**Rattus norvegicus C10h17orf75 (Similar to human chromosome 17 open reading frame 75) [D3ZEJ9]**

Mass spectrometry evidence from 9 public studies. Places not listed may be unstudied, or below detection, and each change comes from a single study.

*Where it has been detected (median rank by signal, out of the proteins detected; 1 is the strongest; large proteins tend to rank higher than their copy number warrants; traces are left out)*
prostate | rank 1900 of 3900 (1 study)
INS-1E cells | rank 4200 of 10000 (1 study)
nucleus accumbens | rank 2900 of 4600 (1 study)
hippocampus | rank 4100 of 8000 (3 studies, 2800 to 4500)
spinal cord | rank 3800 of 6900 (2 studies, 3500 to 4200)
frontal cortex | rank 3900 of 6700 (1 study)

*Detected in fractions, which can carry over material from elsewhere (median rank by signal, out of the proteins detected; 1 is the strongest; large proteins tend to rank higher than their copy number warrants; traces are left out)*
INS-1E cells, membranes | rank 2700 of 9300 (1 study)

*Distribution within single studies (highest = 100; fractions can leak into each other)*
fractions of INS-1E cells: membranes 100, whole 55, cytoplasm 36, nucleus 29

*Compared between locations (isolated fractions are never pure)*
cytoplasm vs total lysate, in Rattus norvegicus INS-1E cells: 1.9x lower (n=3)
membrane fraction vs total lysate, in Rattus norvegicus INS-1E cells: 1.5x higher (n=3)
nucleus vs total lysate, in Rattus norvegicus INS-1E cells: 2x lower (n=3)